**SPTAN1 (Spectrin alpha chain, non-erythrocytic 1) in Gallus gallus**

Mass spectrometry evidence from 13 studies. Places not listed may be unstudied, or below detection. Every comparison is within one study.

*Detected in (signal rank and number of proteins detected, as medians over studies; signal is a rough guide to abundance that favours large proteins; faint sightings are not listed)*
  bursa of Fabricius (Gallus gallus with Reticuloendotheliosis virus)	no. 71 of 5600 (1 study)
  skeletal muscle	no. 47 of 1000 (1 study)
  brain	no. 170 of 6300 (1 study)
  embryonic fibroblasts	no. 130 of 2300 (1 study)
  breast muscle	no. 130 of 840 (2 studies, 110 to 160)
  DT40 cells	no. 340 of 5100 (2 studies, 140 to 550)
  DF-1 cells	no. 380 of 2800 (1 study)
  DF-1 cells (Gallus gallus with Infectious bursal disease virus)	no. 470 of 2900 (1 study)
  chondrogenic micromass culture	no. 790 of 5900 (1 study)
  liver	no. 600 of 3300 (2 studies, 260 to 940)
  midbrain	no. 1000 of 5800 (1 study)

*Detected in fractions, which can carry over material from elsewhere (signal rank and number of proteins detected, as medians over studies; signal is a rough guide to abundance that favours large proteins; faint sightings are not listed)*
  pectoralis major muscle, sarcoplasmic reticulum	no. 200 of 1700 (1 study)